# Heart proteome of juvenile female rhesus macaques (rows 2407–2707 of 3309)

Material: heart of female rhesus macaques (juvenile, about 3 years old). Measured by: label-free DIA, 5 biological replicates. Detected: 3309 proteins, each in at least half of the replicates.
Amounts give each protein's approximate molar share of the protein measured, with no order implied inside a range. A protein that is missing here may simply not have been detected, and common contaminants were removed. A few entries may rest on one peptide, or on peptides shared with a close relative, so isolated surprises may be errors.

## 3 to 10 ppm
Gene or accession	Protein name
A0A1D5Q066	
A0A1D5Q088	
A0A1D5Q0P9	
A0A1D5Q1R7	
A0A1D5Q3A7	
A0A1D5Q3I6	
A0A1D5Q3N7	
A0A1D5Q3W5	
A0A1D5Q7D1	
A0A1D5Q7G0	
A0A1D5Q851	
A0A1D5Q8B2	
A0A1D5Q8U7	
A0A1D5QA53	
A0A1D5QAC7	
A0A1D5QAG0	
A0A1D5QBV0	
A0A1D5QC65	
A0A1D5QCH9	
A0A1D5QCY8	
A0A1D5QED4	
A0A1D5QG28	
A0A1D5QGS0	
A0A1D5QJI1	
A0A1D5QJU5	
A0A1D5QLK0	
A0A1D5QM15	
A0A1D5QPG0	
A0A1D5QQ67	
A0A1D5QRD4	
A0A1D5QUY2	
A0A1D5QUZ8	
A0A1D5QVV4	
A0A1D5QWL9	
A0A1D5QX89	
A0A1D5QXN0	
A0A1D5QYR1	
A0A1D5QZN6	
A0A1D5R033	
A0A1D5R2M9	
A0A1D5R3M3	
A0A1D5R3Z0	
A0A1D5R4E3	
A0A1D5R7Q3	
A0A1D5R7T7	
A0A1D5RCP6	
A0A1D5RD58	
A0A1D5RDF7	
A0A1D5RDS4	
A0A1D5RHL0	
ABCD3	ATP-binding cassette sub-family D member 3
ABI1	Abl interactor 1
ABLIM3	Actin binding LIM protein family member 3
ACOX2	Acyl-coenzyme A oxidase
ACTR10	Actin related protein 10
ADISSP	Adipose-secreted signaling protein
ADK	Adenosine kinase
ADSL	Adenylosuccinate lyase
ALDH1A2	Aldehyde dehydrogenase 1 family member A2
ANKFY1	Rabankyrin-5
ANXA4	Annexin
AP2A2	AP-2 complex subunit alpha
APOC1B	Apolipoprotein C-I, basic form
ARL15	ADP-ribosylation factor-like protein 15
ASPN	Asporin
ASPSCR1	Tether containing UBX domain for GLUT4
ATPAF2	ATP synthase mitochondrial F1 complex assembly factor 2
BCS1L	Mitochondrial chaperone BCS1
C1H1orf198	Chromosome 1 C1orf198 homolog
C1orf212	Small integral membrane protein 12
CALCOCO2	Calcium-binding and coiled-coil domain-containing protein 2
CAMK2A	calcium/calmodulin-dependent protein kinase
CD44	CD44 antigen
CD55	Complement decay-accelerating factor
CD74	Ia antigen-associated invariant chain
CEP170	Centrosomal protein of 170 kDa
CHCHD1	Coiled-coil-helix-coiled-coil-helix domain containing 1
CHMP4A	Transmembrane 9 superfamily member
CNN1	Calponin
COPE	Coatomer subunit epsilon
CORO1C	Coronin
CRBN	Protein cereblon
CSNK2B	Casein kinase II subunit beta
DBNL	Drebrin-like protein
DCAF8	Peroxisomal biogenesis factor 19
DCTN4	Dynactin subunit 4
DHRS7B	Dehydrogenase/reductase SDR family member 7B
DHX15	ATP-dependent RNA helicase DHX15
DIP2A	Disco interacting A
DNAJB1	DnaJ heat shock protein family (Hsp40) member B1
DPP3	Dipeptidyl peptidase 3
DRG2	Developmentally-regulated GTP-binding protein 2
DUT	Deoxyuridine 5'-triphosphate nucleotidohydrolase
EFHD2	EF-hand domain family member D2
EGK_00225	Serine/threonine-protein kinase mTOR
EGK_00238	Natriuretic peptides A
EGK_01045	Myosin-binding protein H-like
EGK_02151	ATP-binding cassette sub-family B member 10, mitochondrial
EGK_02495	Protein CGI-301
EGK_02888	Myosin motor domain-containing protein
EGK_03648	Letm1 RBD domain-containing protein
EGK_03827	Prolow-density lipoprotein receptor-related protein 1
EGK_06383	Reticulocalbin-3
EGK_09554	EMILIN-2
EGK_09570	Rho-associated protein kinase 1
EGK_10115	Mitochondrial import inner membrane translocase subunit Tim29
EGK_14438	Phenylalanine--tRNA ligase, mitochondrial
EGK_18319	F-actin cross-linking protein
EGK_18736	Lipoprotein lipase
EGK_18912	DNA-dependent protein kinase catalytic subunit
EGK_19349	Plectin
EGK_19708	Catechol O-methyltransferase domain-containing protein 1
EIF2B3	Translation initiation factor eIF2B subunit gamma
EIF3D	Eukaryotic translation initiation factor 3 subunit D
EIF5B	Eukaryotic translation initiation factor 5B
ENOSF1	Mitochondrial enolase superfamily member 1
EOGT	EGF domain-specific O-linked N-acetylglucosamine transferase
EPB41	Protein 4.1
EPN2	Epsin 2
ERN1	Serine/threonine-protein kinase/endoribonuclease IRE1
ESAM	Endothelial cell-selective adhesion molecule
EXOC4	Exocyst complex component Sec8
F6S703	
F6SP91	
F6VD19	
F6W8T6	
F6WPP9	
F6Y3G0	
F6YA06	
F6Z6Q9	
F7AD80	
F7BU12	
F7BZB2	
F7FA51	
F7GI31	
F7GTZ5	
F7GVL9	
F7H3K9	
F7H4L0	
F7HET5	
F7HRD1	
FADD	FAS-associated death domain protein
FILIP1	Filamin A interacting protein 1
FLII	Protein flightless-1 homolog
FSD2	Fibronectin type III and SPRY domain-containing protein 2
FUCA1	Tissue alpha-L-fucosidase
FXR2	FMR1 autosomal homolog 2
FYCO1	FYVE and coiled-coil domain-containing protein 1
GEM	GTP-binding protein
GFM2	Ribosome-releasing factor 2, mitochondrial
GLUL	Glutamine synthetase
GLYR1	Cytokine-like nuclear factor N-PAC
GM2A	Ganglioside GM2 activator
GMPR2	GMP reductase
GPAT3	Glycerol-3-phosphate acyltransferase 3
GPHN	Gephyrin
H2AC12	Histone H2A
H9YVE1	
HGS	Hepatocyte growth factor-regulated tyrosine kinase substrate
ICMT	Protein-S-isoprenylcysteine O-methyltransferase
INPP5A	inositol-polyphosphate 5-phosphatase
ITLN1	Intelectin 1
KIAA1217	Sickle tail protein homolog isoform 3
KIF13B	Kinesin family member 13B
KIFBP	KIF-binding protein
KLKB1	Plasma kallikrein
KPNA1	Importin subunit alpha
KTN1	Kinectin isoform a
KYAT1	Kynurenine--oxoglutarate transaminase 1
LACTB	Serine beta-lactamase-like protein LACTB, mitochondrial
LEMD2	LEM domain-containing protein 2
LHPP	Phospholysine phosphohistidine inorganic pyrophosphate phosphatase
LIAS	Lipoyl synthase, mitochondrial
LIN7C	Protein lin-7 homolog
LMAN2L	Lectin, mannose binding 2 like
LOC114670386	Proline dehydrogenase
LOC699924	pyrroline-5-carboxylate reductase
LOC712661	Perilipin
LOC714226	Uncharacterized protein
LOC718859	Fc gamma receptor and transporter
LOC722485	Aldo-keto reductase family 1 member C8
LRRC40	Leucine-rich repeat-containing protein 40
MAP3K5	mitogen-activated protein kinase kinase kinase
MAPK3	Mitogen-activated protein kinase
MAPT	Microtubule-associated protein
MARS2	Methionine--tRNA ligase, mitochondrial
MBLAC2	Acyl-coenzyme A thioesterase MBLAC2
MFF	Mitochondrial fission factor
MMRN2	Multimerin-2
MMS19	MMS19 nucleotide excision repair protein
MRC2	C-type mannose receptor 2
MRPL10	Large ribosomal subunit protein uL10m
MRPL47	Large ribosomal subunit protein uL29m
MYO18A	Unconventional myosin-XVIIIa
NAA15	N-alpha-acetyltransferase 15, NatA auxiliary subunit
NAXD	ATP-dependent (S)-NAD(P)H-hydrate dehydratase
NCKAP1	Nck-associated protein 1
NES	Nestin
NLRX1	NLR family member X1
NOP56	Nucleolar protein 56
NPLOC4	Nuclear protein localization protein 4 homolog
NTPCR	Cancer-related nucleoside-triphosphatase
NUBP2	NUBP iron-sulfur cluster assembly factor 2, cytosolic
NUCB1	Nucleobindin-1
NUDT4	diphosphoinositol-polyphosphate diphosphatase
NUDT9	ADP-ribose pyrophosphatase, mitochondrial
OAS1	2'-5' oligoadenylate synthase
PACSIN2	ADP ribosylation factor GTPase activating protein 3
PAICS	Bifunctional phosphoribosylaminoimidazole carboxylase/phosphoribosylaminoimidazole succinocarboxamide synthetase
PALS2	Protein associated with LIN7 2, MAGUK p55 family member
PDE3A	Phosphodiesterase
PDK4	Protein-serine/threonine kinase
PELO	Protein pelota homolog
PEX14	Peroxisomal membrane protein PEX14
PFDN4	Prefoldin subunit 4
PHYH	Phytanoyl-CoA dioxygenase, peroxisomal
PIR	Pirin
PISD	Phosphatidylserine decarboxylase proenzyme, mitochondrial
PLCL1	Phosphoinositide phospholipase C
PLP2	Proteolipid protein 2
PLPP7	Phospholipid phosphatase 7 (inactive)
POLDIP2	Polymerase delta-interacting protein 2
PPP2R5A	Serine/threonine-protein phosphatase 2A 56 kDa regulatory subunit
PPP2R5E	Serine/threonine-protein phosphatase 2A 56 kDa regulatory subunit
PPT1	Palmitoyl-protein thioesterase 1
PRAF2	PRA1 family protein
PRKRA	Protein activator of interferon induced protein kinase EIF2AK2
PRPSAP1	Phosphoribosyl pyrophosphate synthase-associated protein 1
PRUNE2	Protein prune homolog 2
PSIP1	PC4 and SFRS1-interacting protein
PSMD13	26S proteasome non-ATPase regulatory subunit 13
PTPN23	Tyrosine-protein phosphatase non-receptor type 23
PTPRM	protein-tyrosine-phosphatase
PUF60	Poly(U)-binding-splicing factor PUF60
QNG1	Queuosine 5'-phosphate N-glycosylase/hydrolase
QRSL1	Glutamyl-tRNA(Gln) amidotransferase subunit A, mitochondrial
RAB3GAP2	RAB3 GTPase activating non-catalytic protein subunit 2
RAB8A	small monomeric GTPase
RAP1GDS1	Rap1 GTPase-GDP dissociation stimulator 1
RAP2A	Ras-related protein Rap-2
RBPMS2	RNA binding protein, mRNA processing factor 2
RNF114	E3 ubiquitin-protein ligase RNF114
RNPEP	Aminopeptidase B
ROCK2	Rho-associated protein kinase
RPS24	40S ribosomal protein S24
RPTOR	Regulatory-associated protein of mTOR
SAFB	Scaffold attachment factor B
SARS2	Serine--tRNA ligase, mitochondrial
SCN9A	Sodium channel protein
SDCBP	Syndecan binding protein
SEC22B	Vesicle-trafficking protein SEC22b
SEPTIN10	Septin 10
SERPINF1	Serpin family F member 1
SF3B1	Splicing factor 3B subunit 1
SF3B3	Splicing factor 3B subunit 3
SGTA	Small glutamine-rich tetratricopeptide repeat-containing protein alpha
SH3GL2	SH3 domain containing GRB2 like 2, endophilin A1
SLC27A6	Long-chain-fatty-acid--CoA ligase
SLC39A14	Metal cation symporter ZIP14
SLK	non-specific serine/threonine protein kinase
SMYD5	Protein-lysine N-trimethyltransferase SMYD5
SNAP23	Synaptosomal-associated protein
SNCG	Gamma-synuclein
SNRPB	Small nuclear ribonucleoprotein-associated protein
SORT1	Sortilin
SPON1	Spondin-1
SRPRB	Signal recognition particle receptor subunit beta
SRRM2	Serine/arginine repetitive matrix 2
SRSF6	Serine and arginine rich splicing factor 6
STAT3	Signal transducer and activator of transcription
STRN	Striatin
STX4	Syntaxin-4
STXBP1	Syntaxin-binding protein 1
SURF4	Surfeit locus protein 4
SYNC	Syncoilin, intermediate filament protein
TACC2	Transforming acidic coiled-coil containing protein 2
TARS2	Threonine--tRNA ligase, mitochondrial
TBC1D17	TBC1 domain family member 17
TBCE	Tubulin-specific chaperone E
THG1L	tRNA(His) guanylyltransferase
THTPA	Thiamine-triphosphatase
TIMM10B	Mitochondrial import inner membrane translocase subunit
TIMM17B	Translocase of inner mitochondrial membrane 17B
TMEM38A	Trimeric intracellular cation channel type A
TNS2	Tensin-2
TRIM63	Tripartite motif-containing protein 5
TSN	Translin
TWF1	Twinfilin-1
UBR4	Ubiquitin protein ligase E3 component n-recognin 4
UCHL5	ubiquitinyl hydrolase 1
UPF1	Regulator of nonsense transcripts 1
USP15	Ubiquitin carboxyl-terminal hydrolase
UTRN	Utrophin
VARS2	Valine--tRNA ligase, mitochondrial
VPS13C	Vacuolar protein sorting 13 homolog C
WASF2	Wiskott-Aldrich syndrome protein family member
WASH1	WAS protein family homolog 1
WBP2	WW domain binding protein 2
XPO1	Exportin-1
XPO7	Exportin-7
YME1L1	ATP-dependent zinc metalloprotease YME1L1